# Mus musculus Sntb1 Beta-1-syntrophin [Q99L88]

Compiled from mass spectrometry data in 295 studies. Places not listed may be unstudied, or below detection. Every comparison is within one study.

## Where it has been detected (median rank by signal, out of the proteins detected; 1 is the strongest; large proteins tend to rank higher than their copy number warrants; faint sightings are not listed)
submandibular gland [#320 of 3900 (1 study)]
subcutaneous adipose tissue [#450 of 6200 (2 studies, 250 to 650)]
thoracic aorta [#590 of 7900 (1 study)]
mesangial cells [#410 of 3500 (1 study)]
gonadal adipose tissue [#570 of 6400 (1 study)]
visceral adipose tissue [#600 of 6300 (2 studies, 310 to 890)]
pancreas [#660 of 7000 (3 studies, 650 to 890)]
sublingual gland [#500 of 3900 (1 study)]
quadriceps muscle [#460 of 3100 (1 study)]
lacrimal gland [#320 of 1500 (1 study)]
subcutaneous white adipose tissue [#690 of 6100 (3 studies, 550 to 1400)]
aortic root [#520 of 2400 (1 study)]
alveolar type 2 cells [#650 of 3700 (1 study)]
adipose tissue [#890 of 6500 (1 study)]
type II pneumocytes [#480 of 1600 (1 study)]
cerebral microvessels [#580 of 2300 (1 study)]
aorta [#750 of 3600 (5 studies, 590 to 980)]
dorsal root ganglion [#1200 of 7900 (3 studies, 880 to 1300)]
neural retina [#1100 of 6200 (2 studies, 700 to 1400)]
sciatic nerve [#990 of 5500 (6 studies, 620 to 1400)]
epididymal white adipose tissue [#930 of 4800 (5 studies, 490 to 1400)]
glomeruli [#1300 of 9700 (1 study)]
B16-F10 cells [#1200 of 7400 (1 study)]
gonadal white adipocytes [#1200 of 7600 (1 study)]
stomach [#1200 of 7700 (3 studies, 1100 to 2700)]
primary hepatocytes [#980 of 4900 (2 studies, 830 to 1100)]
liver endothelial cells [#910 of 4100 (1 study)]
superior mesenteric artery [#720 of 2400 (1 study)]
peripheral nerve [#830 of 2900 (1 study)]
aortic arch [#700 of 1900 (2 studies, 490 to 910)]
forebrain [#1400 of 7600 (1 study)]
retina [#1100 of 3800 (14 studies, middle half 860 to 1300)]
skeletal muscle [#1200 of 4200 (6 studies, 590 to 2000)]
nucleus pulposus [#1300 of 4300 (1 study)]
brain endothelial cells [#1400 of 4900 (4 studies, 1300 to 2000)]
kidney glomerulus [#1900 of 8800 (1 study)]
liver sinusoidal endothelial cells [#1600 of 6500 (1 study)]
hepatocytes [#1400 of 5300 (4 studies, 780 to 2500)]
liver [#1400 of 4800 (88 studies, middle half 1100 to 1700)]
glomerular endothelial cells [#1300 of 4000 (1 study)]
tendon [#1200 of 3600 (1 study)]
gastric epithelial cells [#1400 of 4400 (1 study)]
hippocampal CA pyramidal cell layer [#1300 of 3800 (1 study)]
gastrocnemius muscle [#1300 of 3800 (4 studies, 770 to 2500)]
lung [#2000 of 5700 (18 studies, middle half 1100 to 2000)]
brown adipose tissue [#1800 of 4700 (7 studies, 590 to 2400)]
glomerulus [#1700 of 4200 (5 studies, 1200 to 2900)]
tibialis anterior muscle [#1400 of 3000 (1 study)]
NCU10K cells [#1600 of 3600 (1 study)]
muscle [#1700 of 3500 (2 studies, 1300 to 2000)]
cancer-associated fibroblasts [#2200 of 5500 (1 study)]
diaphragm [#2300 of 6100 (1 study)]
skin [#2200 of 5400 (2 studies, 1400 to 3100)]
Hepa 1-6 cells [#2400 of 6100 (2 studies, 2000 to 2800)]
lens fiber cells [#1500 of 2300 (1 study)]
pancreatic islets [#3000 of 8500 (2 studies, 440 to 5500)]
C2C12 myotubes [#2000 of 3800 (3 studies, 970 to 2200)]
heart [#2200 of 4300 (12 studies, middle half 1800 to 2600)]
astrocytes [#2600 of 6200 (1 study)]
muscle stem cells [#2600 of 5900 (2 studies, 2000 to 3300)]
pancreatic epithelial cells [#2600 of 5400 (1 study)]
olfactory bulb [#2600 of 5200 (2 studies, 2200 to 3000)]
thalamus [#3400 of 8800 (1 study)]
dentate gyrus granule cell layer [#2200 of 3700 (1 study)]
mammary xenograft tumor (Homo sapiens with Mus musculus) [#3300 of 8100 (1 study)]
heart infarct border zone [#2000 of 2900 (1 study)]
T-cell blasts [#2400 of 4100 (1 study)]
dentate gyrus [#2600 of 4700 (1 study)]
midbrain [#2700 of 5100 (1 study)]
heart left ventricle [#2600 of 4600 (4 studies, 1500 to 3300)]
kidney [#3100 of 6600 (11 studies, middle half 2800 to 3900)]
spleen [#3400 of 8100 (5 studies, 1700 to 5800)]
bone marrow [#3100 of 6200 (1 study)]
brain [#3300 of 6900 (15 studies, middle half 2900 to 3800)]
left ventricle [#2700 of 4800 (2 studies, 2600 to 2900)]
hippocampus [#3200 of 6300 (14 studies, middle half 2500 to 4000)]
circle of Willis [#2500 of 4000 (1 study)]
cardiomyocytes [#3200 of 5800 (2 studies, 3100 to 3200)]
striatum [#3300 of 6100 (6 studies, 2400 to 3900)]
small intestine [#3000 of 5200 (1 study)]
blood basophils [#2500 of 3700 (1 study)]
right ventricle [#3000 of 4900 (2 studies, 2800 to 3100)]
right atrium [#3200 of 5500 (2 studies, 2800 to 3500)]
frontal cortex [#3200 of 5400 (2 studies, 2200 to 4200)]
cortical astrocytes [#3500 of 6500 (1 study)]
left atrium [#3200 of 5300 (2 studies, 2900 to 3400)]
lung tumor [#3200 of 5500 (1 study)]
soleus muscle [#2900 of 4200 (3 studies, 1200 to 2900)]
large intestine [#3800 of 7300 (1 study)]
cerebral cortex [#3900 of 7600 (2 studies, 3900 to 4000)]
nucleus accumbens [#3400 of 5400 (1 study)]
CD4+ T cells [#3900 of 7100 (3 studies, 2700 to 4300)]
cortex [#3800 of 6700 (1 study)]
bone marrow inflammatory monocytes [#3900 of 6700 (1 study)]
B16 cells [#3700 of 5600 (1 study)]
BMA3.1A7 cells [#3700 of 5500 (1 study)]
CD8+ T cells [#4200 of 7000 (4 studies, 2600 to 4900)]
intestine [#4600 of 8000 (1 study)]
prefrontal cortex [#4200 of 6400 (1 study)]
hepatoma cells [#4900 of 8600 (1 study)]
colon [#4400 of 6800 (4 studies, 1900 to 6900)]
hypothalamus [#4500 of 7100 (3 studies, 3800 to 4800)]
kidney tubules [#4400 of 6600 (1 study)]
paw skin [#4600 of 6900 (2 studies, 4500 to 4700)]
pluripotent stem cells [#4900 of 7000 (1 study)]
spinal cord stem cell cultures [#5100 of 7700 (1 study)]

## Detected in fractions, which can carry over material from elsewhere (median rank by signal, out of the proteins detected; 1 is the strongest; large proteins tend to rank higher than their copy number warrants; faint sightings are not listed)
liver, nuclear extract [#760 of 6500 (1 study)]
lung, nuclear extract [#980 of 7400 (1 study)]
brown adipose tissue, mitochondria [#850 of 4300 (1 study)]
liver, mitochondria [#630 of 2200 (1 study)]
brain microvessels, microvascular fragments [#1300 of 9100 (1 study)]
retina, membranes [#1000 of 4200 (1 study)]
liver, post-nuclear supernatant [#1000 of 3800 (1 study)]
liver, cytoplasm [#1300 of 6600 (1 study)]
gastrocnemius muscle, soluble fraction [#1100 of 4300 (1 study)]
liver, membranes [#1000 of 3500 (1 study)]
heart left ventricle, soluble fraction [#1500 of 5500 (1 study)]
bone marrow, membranes [#2500 of 8900 (1 study)]

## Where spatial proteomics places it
plasma membrane [liver]

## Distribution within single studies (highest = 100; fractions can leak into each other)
left ventricle 100, right ventricle 93, left atrium 49, right atrium 45
mesangial cells 100, glomerular endothelial cells 21, podocytes 2
liver 100, kidney 33, brain 25
liver 100, brain 36, kidney 35
gonadal adipose tissue 100, subcutaneous white adipose tissue 79, skeletal muscle 58, stomach 43, down to kidney 7
sciatic nerve 100, dorsal root ganglion 63, dorsal spinal cord 9, paw skin 8
olfactory bulb 100, tectum 68, striatum 65, septum 63, down to cerebellum 32

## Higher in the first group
4 weeks vs 1 week of age, in brain of C57BL/6J mice: 2.1-fold (n=9)
Zbed6 knockout vs wild type, in C2C12 mouse myoblast cells: 1.8-fold
4 weeks vs 1 week of age, in kidney of C57BL/6J mice: 1.9-fold (n=10)
p62 T352A knock-in vs p62 wild type, both with hepatocyte Atg7 knockout, in cytoplasmic fraction of livers from 3-month-old C57BL/6 mice: 1.8-fold
long-acting glucagon analogue vs vehicle, chow diet, in liver of mice: 1.6-fold (n=4)
long-acting glucagon analogue vs vehicle, wild type on high-fat diet, in liver of mice: 1.6-fold (n=4)
Neisseria OMVs (50 µg/mL, 24 h) vs PBS, in mouse macrophages in culture: 3.8-fold (n=3)
IgE and IL-33 vs untreated, in cultured primary mouse mast cells: quantified only in IgE + IL-33 (n=4)
IL-4 and IL-33 vs untreated, in cultured primary mouse mast cells: quantified only in IL-4 + IL-33 (n=4)
IgE, IL-4 and IL-33 vs untreated, in cultured primary mouse mast cells: quantified only in IgE + IL-4 + IL-33 (n=4)
24 h 2D culture of primary hepatocytes vs whole liver, in primary hepatocytes isolated from liver of adult male C57BL/6NTac mice and 2D-cultured vs liver of adult male C57BL/6NTac mice: 3.9-fold (n=8)
ERK inhibitor (24 h) vs DMSO, in primary myoblasts isolated from mouse gastrocnemius muscle and expanded in culture: 46-fold (n=3)
rd10 retinal degeneration vs wild type, in retinas of young adult C57BL/6J mice raised in the dark until P28 then in cyclic light: 1.5-fold (n=6)
14-week-old vs 4-week-old females, in sciatic nerve of C57BL/6J mice: 1.9-fold (n=3)
4 weeks vs 1 week of age, in spleen of C57BL/6J mice: 2-fold (n=10)
8 weeks vs 4 weeks of age, in spleen of C57BL/6J mice: 1.6-fold (n=10)

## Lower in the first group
high-fat diet vs normal chow diet, in aorta arch of adult male Ldlr-/- mice: 2-fold (n=5)
high-fat diet vs regular chow diet, 6 months, in aorta of Ldlr-deficient mice: 2.7-fold (n=4)
angiotensin II infusion vs no angiotensin II, in control mice, in whole aorta of Srf-floxed mice treated with tamoxifen: 1.5-fold (n=6)
LmnaG609G/G609G progeria (Mmp13+/+) vs wild type, in aortic arch of 10-week-old mice (formalin-fixed, paraffin-embedded): 1.5-fold (n=5)
germline Ucp1 knockout vs wild type, in brown adipose tissue of adult mice: 1.5-fold (n=8)
sorafenib vs DMSO, in C2C12 mouse myotubes: 2.6-fold (n=3)
CD3/CD28 activation for 24 h vs non-stimulated, empty vector, in primary CD4+ T cells from mice transduced with an empty vector: 1.8-fold (n=4)
CD3/CD28 activation for 48 h vs non-stimulated, empty vector, in primary CD4+ T cells from mice transduced with an empty vector: 3.8-fold (n=4)
8 weeks high-fat diet vs 8 weeks regular chow, in epididymal visceral white adipose tissue of mice: 13-fold (n=5)
4 weeks high-fat diet then 4 weeks chow vs 8 weeks regular chow, in epididymal visceral white adipose tissue of mice: 48-fold (n=5)
medium from Atg7 knockout adipocytes vs medium from wild type adipocytes, both on high-fat diet, in medium conditioned for 24 h by gonadal white adipose tissue adipocytes from high-fat-diet-fed mice: 2.7-fold (n=4)
aged (24 months) vs young (2 months), in decellularized extracellular matrix of heart tissue from mice: 1.4-fold (n=3)
6-AN/Cys@ZIF-8 (24 h) vs untreated, in mouse Hepa1-6 hepatoma cells: 1.8-fold (n=4)
old (20 months) vs young (3 months), in left ventricle of male C57BL/6J mice: 2-fold (n=5)
DEN-induced tumor vs saline-treated liver, in mitochondria isolated from liver of adult C3H/HeJ mice: 2.3-fold (n=8)
DEN-induced tumor vs nontumor tissue of DEN-treated mice, in mitochondria isolated from liver of adult C3H/HeJ mice: 1.6-fold (n=9)
hepatocyte-specific Atg7 knockout vs control, in cytoplasmic fraction of livers from 3-month-old C57BL/6 mice: 1.6-fold
bleomycin-induced fibrosis at day 28 vs healthy day 0, in lung tissue of mice: 1.5-fold (n=4)
bleomycin vs saline, in Vcan heterozygous mice, in lung tissue of mice: 4.4-fold (n=3)
smooth muscle-specific LRP1 knockout vs wild type, in superior mesenteric artery of 14-week-old mice: 2.1-fold (n=4)

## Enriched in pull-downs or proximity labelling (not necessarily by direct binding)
PSD95 intrabody-TurboID vs control TurboID, in biotinylated proteins captured from hippocampal CA1 pyramidal neurons of mice: quantified only in PSD95-TurboID (n=4)

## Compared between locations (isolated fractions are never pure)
isolated brain endothelial cells vs full brain tissue, in Mus musculus: 6.7-fold higher (n=4)
dentate gyrus granule cells vs CA pyramidal cells, in Mus musculus: 2.5-fold lower (n=2)
dorsal spinal cord vs dorsal root ganglia, in Mus musculus: 6.6-fold lower (n=6)
kidney vs liver, ZT4, in Mus musculus nuclear extract: 5-fold lower (n=3)
kidney vs liver, ZT7, in Mus musculus nuclear extract: 7.3-fold lower (n=3)
kidney vs liver, ZT10, in Mus musculus nuclear extract: 6.6-fold lower (n=3)
left atrium vs left ventricle, in heart tissue of mice: 1.9-fold lower (n=3)
lobule layer 8 vs lobule layer 1, in hepatocytes sorted by CD73 and E-cadherin from mouse liver: 1.6-fold lower (n=5)
liver vs brain, in Mus musculus: 4-fold higher (n=2)
liver vs brain, in Mus musculus: 2.8-fold higher (n=2)
lung vs liver, ZT7, in Mus musculus nuclear extract: 1.5-fold lower (n=3)
mesangial cells vs endothelial cells, in Mus musculus: 4.8-fold higher (n=5)
podocytes vs endothelial cells, in Mus musculus: 14-fold lower (n=5)
TIS vs parental cell lysate, in Mus musculus T-cell blasts: 4.1-fold higher (n=3)
TIS vs parental cell lysate, in Mus musculus T-cell blasts: 5.5-fold higher (n=3)
tendon vs central muscle, in soleus muscle of mice, dissected into parts: quantified only in tendon (n=4)

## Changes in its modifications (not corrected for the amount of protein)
S218 phosphorylation (Q99L88): ERRα knockout vs wild type, in hearts of 15-week-old male FVB mice: 3.1-fold lower (n=5)
S388 phosphorylation (Q99L88): HBSS starvation (1 h) vs fed DMEM, in ULK1-re-expressing cells, in ULK1/ULK2 double knockout mouse embryonic fibroblasts: 1.7-fold lower (n=5)
S86 phosphorylation (Q99L88): HBSS starvation (1 h) vs fed DMEM, in ULK1-re-expressing cells, in ULK1/ULK2 double knockout mouse embryonic fibroblasts: 2.2-fold lower (n=5)
S86 phosphorylation (Q99L88): long-acting glucagon analogue vs vehicle, chow diet, in liver of mice: 1.6-fold lower (n=4)
T213 phosphorylation (Q99L88): ERRα knockout vs wild type, in hearts of 15-week-old male FVB mice: 2.9-fold lower (n=5)
T73 phosphorylation (Q99L88): long-acting glucagon analogue vs vehicle, chow diet, in liver of mice: 2.4-fold higher (n=4)